Gossypium hirsutum phosphoglucomutase (alpha-D-glucose-1,6-bisphosphate-dependent) (LOC107922163) [A0A1U8KZD6]

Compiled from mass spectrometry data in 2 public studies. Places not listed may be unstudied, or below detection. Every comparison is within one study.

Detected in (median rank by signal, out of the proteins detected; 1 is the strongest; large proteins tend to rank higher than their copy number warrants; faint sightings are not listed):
- anther: rank 110 of 3100 (1 study)
- pollen, binucleate microspore stage: rank 220 of 4500 (1 study)
- mature pollen: rank 220 of 4400 (1 study)
- pollen: rank 100 of 810 (1 study)
- pollen, uninucleate microspore stage: rank 540 of 4400 (1 study)
- pollen, tetrad stage: rank 680 of 4400 (1 study)
- leaf: rank 900 of 3000 (1 study)